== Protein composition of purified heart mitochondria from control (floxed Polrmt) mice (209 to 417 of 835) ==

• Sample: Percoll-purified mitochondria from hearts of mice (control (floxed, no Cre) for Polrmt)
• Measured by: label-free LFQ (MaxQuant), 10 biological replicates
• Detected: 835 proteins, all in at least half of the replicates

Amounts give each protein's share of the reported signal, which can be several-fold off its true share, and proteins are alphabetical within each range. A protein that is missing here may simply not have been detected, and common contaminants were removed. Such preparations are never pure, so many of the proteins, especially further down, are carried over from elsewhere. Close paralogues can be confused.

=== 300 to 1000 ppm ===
gene	protein id	protein name
Acad8	Q9D7B6	Isobutyryl-CoA dehydrogenase, mitochondrial
Acadsb	Q9DBL1	Short/branched chain specific acyl-CoA dehydrogenase, mitochondrial
Adhfe1	Q8R0N6	Hydroxyacid-oxoacid transhydrogenase, mitochondrial
Ak2	Q9WTP6	Adenylate kinase 2, mitochondrial
Atp5mj	P56379	ATP synthase F(0) complex subunit j, mitochondrial
Bphl	Q8R164	Serine hydrolase BPHL
Cbr4	Q91VT4	3-oxoacyl-[acyl-carrier-protein] reductase
Coq7	P97478	NADPH-dependent 3-demethoxyubiquinone 3-hydroxylase, mitochondrial
Eef1a2	P62631	Elongation factor 1-alpha 2
Gstk1	Q9DCM2	Glutathione S-transferase kappa 1
Lap3	Q9CPY7	Cytosol aminopeptidase
Micos13	Q8R404	MICOS complex subunit MIC13
Pitrm1	Q8K411	Presequence protease, mitochondrial
Pmpca	Q9DC61	Mitochondrial-processing peptidase subunit alpha
Sdhc	Q9CZB0	Succinate dehydrogenase cytochrome b560 subunit, mitochondrial
Shmt2	Q9CZN7	Serine hydroxymethyltransferase, mitochondrial
Taco1	Q8K0Z7	Translational activator of cytochrome c oxidase 1
Tsfm	Q9CZR8	Elongation factor Ts, mitochondrial

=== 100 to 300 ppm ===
gene	protein id	protein name
Abhd11	Q8K4F5	sn-1-specific diacylglycerol lipase ABHD11
Acot9/Acot10	Q9R0X4	Acyl-coenzyme A thioesterase 9, mitochondrial
Acsf2	Q8VCW8	Medium-chain acyl-CoA ligase ACSF2, mitochondrial
Acsf3	Q3URE1	Malonate--CoA ligase ACSF3, mitochondrial
Actg1	P63260	Actin, cytoplasmic 2
Afg1l	Q3V384	AFG1-like ATPase
Agk	Q9ESW4	Acylglycerol kinase, mitochondrial
Ak4	Q9WUR9	Adenylate kinase 4, mitochondrial
Akr1b10	G5E895	aldose reductase
Akr7a2	Q8CG76	Aflatoxin B1 aldehyde reductase member 2
Alb	P07724	Albumin
Aldh1l2	Q8K009	Mitochondrial 10-formyltetrahydrofolate dehydrogenase
Aldoa	P05064	Fructose-bisphosphate aldolase A
Atad1	Q9D5T0	Outer mitochondrial transmembrane helix translocase
Auh	Q9JLZ3	Methylglutaconyl-CoA hydratase, mitochondrial
Bckdhb	Q6P3A8	2-oxoisovalerate dehydrogenase subunit beta, mitochondrial
Bckdk	O55028	Branched-chain alpha-ketoacid dehydrogenase kinase
Bcl2l13	P59017	Bcl-2-like protein 13
Bola3	Q8CEI1	BolA-like protein 3
Ccdc90b	Q8C3X2	Coiled-coil domain-containing protein 90B, mitochondrial
Chchd2	Q9D1L0	Coiled-coil-helix-coiled-coil-helix domain-containing protein 2
Cisd3	B1AR13	CDGSH iron-sulfur domain-containing protein 3, mitochondrial
Clpp	O88696	ATP-dependent Clp protease proteolytic subunit, mitochondrial
Clpx	Q9JHS4	ATP-dependent clpX-like chaperone, mitochondrial
Coq10a	E9Q3H6	Coenzyme Q-binding protein COQ10 homolog B, mitochondrial
Coq5	Q9CXI0	2-methoxy-6-polyprenyl-1,4-benzoquinol methylase, mitochondrial
Cox17	P56394	Cytochrome c oxidase copper chaperone
Cox20	Q9D7J4	Cytochrome c oxidase assembly protein COX20, mitochondrial
Cyb5r3	Q9DCN2	NADH-cytochrome b5 reductase 3
Dap3	Q9ER88	Small ribosomal subunit protein mS29
Dglucy	Q8BH86	D-glutamate cyclase, mitochondrial
Dhodh	O35435	Dihydroorotate dehydrogenase (quinone), mitochondrial
Dnaja3	Q99M87	DnaJ homolog subfamily A member 3, mitochondrial
Dnajc11	Q5U458	DnaJ homolog subfamily C member 11
Endog	O08600	Endonuclease G, mitochondrial
Eno3	P21550	Beta-enolase
Ephx2	P34914	Bifunctional epoxide hydrolase 2
Ethe1	Q9DCM0	Persulfide dioxygenase ETHE1, mitochondrial
Fabp3	P11404	Fatty acid-binding protein, heart
Fahd1	Q8R0F8	Oxaloacetate tautomerase FAHD1, mitochondrial
Fahd2a	Q3TC72	Oxaloacetate tautomerase Fahd2a, mitochondrial
Fech	P22315	Ferrochelatase, mitochondrial
Gapdh	P16858	Glyceraldehyde-3-phosphate dehydrogenase
Gcdh	Q60759	Glutaryl-CoA dehydrogenase, mitochondrial
Gja1	P23242	Gap junction alpha-1 protein
Glod4	Q9CPV4	Glyoxalase domain-containing protein 4
Glrx5	Q80Y14	Glutaredoxin-related protein 5, mitochondrial
Gpd2	Q64521	Glycerol-3-phosphate dehydrogenase, mitochondrial
Grhpr	Q91Z53	Glyoxylate reductase/hydroxypyruvate reductase
Gstz1	Q9WVL0	Maleylacetoacetate isomerase
Hba	P01942	Hemoglobin subunit alpha
Hbb-b1	P02088	Hemoglobin subunit beta-1
Hccs	P53702	Holocytochrome c-type synthase
Hmgcl	P38060	Hydroxymethylglutaryl-CoA lyase, mitochondrial
Hsd17b8	P50171	(3R)-3-hydroxyacyl-CoA dehydrogenase
Hspa5	P20029	Endoplasmic reticulum chaperone BiP
Hspa8	P63017	Heat shock cognate 71 kDa protein
Isoc2a	P85094	Isochorismatase domain-containing protein 2A
L2hgdh	Q91YP0	L-2-hydroxyglutarate dehydrogenase, mitochondrial
Lars2	Q8VDC0	Probable leucine--tRNA ligase, mitochondrial
Lypla1	P97823	Acyl-protein thioesterase 1
Maob	Q8BW75	Amine oxidase [flavin-containing] B
Mb	P04247	Myoglobin
Mcee	Q9D1I5	Methylmalonyl-CoA epimerase, mitochondrial
Mecr	Q9DCS3	Enoyl-[acyl-carrier-protein] reductase, mitochondrial
Micos10	Q7TNS2	MICOS complex subunit Mic10
Mlycd	Q99J39	Malonyl-CoA decarboxylase, mitochondrial
Mmaa	Q8C7H1	Methylmalonic aciduria type A homolog, mitochondrial
Mrpl1	Q99N96	Large ribosomal subunit protein uL1m
Mrpl10	Q3TBW2	Large ribosomal subunit protein uL10m
Mrpl15	Q9CPR5	Large ribosomal subunit protein uL15m
Mrpl28	Q9D1B9	Large ribosomal subunit protein bL28m
Mrpl3	Q99N95	Large ribosomal subunit protein uL3m
Mrpl37	Q921S7	Large ribosomal subunit protein mL37
Mrpl46	Q9EQI8	Large ribosomal subunit protein mL46
Mrpl53	Q9D1H8	Large ribosomal subunit protein mL53
Mrpl9	Q99N94	Large ribosomal subunit protein bL9m
Mrps22	Q9CXW2	Small ribosomal subunit protein mS22
Mrps27	Q8BK72	Small ribosomal subunit protein mS27
Mrps30	Q9D0G0	Large ribosomal subunit protein mL65
Mrps31	Q61733	Small ribosomal subunit protein mS31
Mrps5	Q99N87	Small ribosomal subunit protein uS5m
Mrps9	Q9D7N3	Small ribosomal subunit protein uS9m
Mrrf	Q9D6S7	Ribosome-recycling factor, mitochondrial
Msrb2	Q78J03	Methionine-R-sulfoxide reductase B2, mitochondrial
Mtch2	Q791V5	Mitochondrial carrier homolog 2
Mtfp1	Q9CRB8	Mitochondrial fission process protein 1
Mybpc3	E9Q9T8	Myosin-binding protein C, cardiac-type
Myl3	P09542	Myosin light chain 3
Naxd	Q9CZ42	ATP-dependent (S)-NAD(P)H-hydrate dehydratase
Naxe	Q8K4Z3	NAD(P)H-hydrate epimerase
Ndufaf1	Q9CWX2	Complex I intermediate-associated protein 30, mitochondrial
Ndufaf2	Q59J78	NADH dehydrogenase [ubiquinone] 1 alpha subcomplex assembly factor 2
Ndufaf4	Q9D1H6	NADH dehydrogenase [ubiquinone] 1 alpha subcomplex assembly factor 4
Ndufb2	Q9CPU2	NADH dehydrogenase [ubiquinone] 1 beta subcomplex subunit 2, mitochondrial
Nfs1	Q9Z1J3	Cysteine desulfurase
Nfu1	Q9QZ23	NFU1 iron-sulfur cluster scaffold homolog, mitochondrial
Nme2	Q01768	Nucleoside diphosphate kinase B
Ociad1	Q9CRD0	OCIA domain-containing protein 1
Oxnad1	Q8VE38	Oxidoreductase NAD-binding domain-containing protein 1
Pc	Q05920	Pyruvate carboxylase, mitochondrial
Pdk1	Q8BFP9	[Pyruvate dehydrogenase (acetyl-transferring)] kinase isozyme 1, mitochondrial
Perm1	Q149B8	PGC-1 and ERR-induced regulator in muscle protein 1
Pmpcb	Q9CXT8	Mitochondrial-processing peptidase subunit beta
Prxl2b	Q9DB60	Prostamide/prostaglandin F synthase
Ptges2	Q8BWM0	Prostaglandin E synthase 2
Ptgr3	Q8BGC4	Prostaglandin reductase-3
Q8VE95	Q8VE95	UPF0598 protein C8orf82 homolog
Rmdn1	Q9DCV4	Regulator of microtubule dynamics protein 1
Rrbp1	Q99PL5	Ribosome-binding protein 1
Rtn4ip1	Q924D0	NAD(P)H oxidoreductase RTN4IP1, mitochondrial
Sccpdh	Q8R127	Saccharopine dehydrogenase-like oxidoreductase
Sdr39u1	Q5M8N4	Epimerase family protein SDR39U1
Serpinh1	P19324	Serpin H1
Sirt5	Q8K2C6	NAD-dependent protein deacylase sirtuin-5, mitochondrial
Slc25a42	Q8R0Y8	Mitochondrial coenzyme A transporter SLC25A42
Sod1	P08228	Superoxide dismutase [Cu-Zn]
Spryd4	Q91WK1	SPRY domain-containing protein 4
Sqor	Q9R112	Sulfide:quinone oxidoreductase, mitochondrial
Ssbp1	Q9CYR0	Single-stranded DNA-binding protein, mitochondrial
Tfam	P40630	Transcription factor A, mitochondrial
Timm13	P62075	Mitochondrial import inner membrane translocase subunit Tim13
Timm50	Q9D880	Mitochondrial import inner membrane translocase subunit TIM50
Timm9	Q9WV98	Mitochondrial import inner membrane translocase subunit Tim9
Tmem126a	Q9D8Y1	Transmembrane protein 126A
Tmem65	Q4VAE3	Transmembrane protein 65
Tomm22	Q9CPQ3	Mitochondrial import receptor subunit TOM22 homolog
Tomm40	Q9QYA2	Mitochondrial import receptor subunit TOM40 homolog
Tomm70	Q9CZW5	Mitochondrial import receptor subunit TOM70
Txn2	P97493	Thioredoxin, mitochondrial
Txnrd2	Q9JLT4	Thioredoxin reductase 2, mitochondrial
Uqcr11	Q9CPX8	Cytochrome b-c1 complex subunit 10

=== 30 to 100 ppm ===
symbol	accession	protein
Abcb7	Q61102	Iron-sulfur clusters transporter ABCB7, mitochondrial
Bcs1l	Q9CZP5	Mitochondrial chaperone BCS1
Chchd6	Q91VN4	MICOS complex subunit Mic25
Ckap4	Q8BMK4	Cytoskeleton-associated protein 4
Cox7b	P56393	Cytochrome c oxidase subunit 7B, mitochondrial
Cpox	P36552	Oxygen-dependent coproporphyrinogen-III oxidase, mitochondrial
Cryab	P23927	Alpha-crystallin B chain
Echdc3	Q9D7J9	Enoyl-CoA hydratase domain-containing protein 3, mitochondrial
Ecsit	Q9QZH6	Evolutionarily conserved signaling intermediate in Toll pathway, mitochondrial
Fam210a	Q8BGY7	Protein FAM210A
Fdx1	P46656	Adrenodoxin, mitochondrial
Fundc2	Q9D6K8	FUN14 domain-containing protein 2
Gfm2	Q8R2Q4	Ribosome-releasing factor 2, mitochondrial
Gk	Q64516	Glycerol kinase
Gls	D3Z7P3	Glutaminase kidney isoform, mitochondrial
H2ac20/Hist2h2aa1	Q64523	Histone H2A type 2-C
H4c1	P62806	Histone H4
Iba57	Q8CAK1	Iron-sulfur cluster assembly factor IBA57, mitochondrial
Isca2	Q9DCB8	Iron-sulfur cluster assembly 2 homolog, mitochondrial
Lyrm4	Q8K215	LYR motif-containing protein 4
Mcat	Q8R3F5	Malonyl-CoA-acyl carrier protein transacylase, mitochondrial
Mfn1	Q811U4	Mitofusin-1
Mpst	Q99J99	3-mercaptopyruvate sulfurtransferase
Mrpl11	Q9CQF0	Large ribosomal subunit protein uL11m
Mrpl13	Q9D1P0	Large ribosomal subunit protein uL13m
Mrpl19	Q9D338	Large ribosomal subunit protein bL19m
Mrpl22	Q8BU88	Large ribosomal subunit protein uL22m
Mrpl38	Q8K2M0	Large ribosomal subunit protein mL38
Mrpl39	Q9JKF7	Large ribosomal subunit protein mL39
Mrpl40	Q9Z2Q5	Large ribosomal subunit protein mL40
Mrpl43	Q99N89	Large ribosomal subunit protein mL43
Mrpl47	Q8K2Y7	Large ribosomal subunit protein uL29m
Mrpl58	Q8R035	Large ribosomal subunit protein mL62
Mrps23	Q8VE22	Small ribosomal subunit protein mS23
Mrps34	Q9JIK9	Small ribosomal subunit protein mS34
Mrps35	Q8BJZ4	Small ribosomal subunit protein mS35
Mtnd5	P03921	NADH-ubiquinone oxidoreductase chain 5
Myl2	P51667	Myosin regulatory light chain 2, ventricular/cardiac muscle isoform
Nadk2	Q8C5H8	NAD kinase 2, mitochondrial
Ndufa1	O35683	NADH dehydrogenase [ubiquinone] 1 alpha subcomplex subunit 1
Nudt8	Q9CR24	Mitochondrial coenzyme A diphosphatase NUDT8
Oxsm	Q9D404	3-oxoacyl-[acyl-carrier-protein] synthase, mitochondrial
Park7	Q99LX0	Parkinson disease protein 7 homolog
Pdk4	O70571	[Pyruvate dehydrogenase (acetyl-transferring)] kinase isozyme 4, mitochondrial
Pdp1	Q3UV70	[Pyruvate dehydrogenase [acetyl-transferring]]-phosphatase 1, mitochondrial
Plpbp	Q9Z2Y8	Pyridoxal phosphate homeostasis protein
Pnpt1	Q8K1R3	Polyribonucleotide nucleotidyltransferase 1, mitochondrial
Ptcd3	Q14C51	Small ribosomal subunit protein mS39
Sco1	Q5SUC9	Protein SCO1 homolog, mitochondrial
Slc25a22	Q9D6M3	Mitochondrial glutamate carrier 1
Slmap	Q3URD3	Sarcolemmal membrane-associated protein
Stoml2	Q99JB2	Stomatin-like protein 2, mitochondrial
Tbrg4	Q91YM4	FAST kinase domain-containing protein 4
Timm10	P62073	Mitochondrial import inner membrane translocase subunit Tim10
Tnnt2	P50752	Troponin T, cardiac muscle
Tst	P52196	Thiosulfate sulfurtransferase
Ucp3	P56501	Putative mitochondrial transporter UCP3
Vcp	Q01853	Transitional endoplasmic reticulum ATPase
Vim	P20152	Vimentin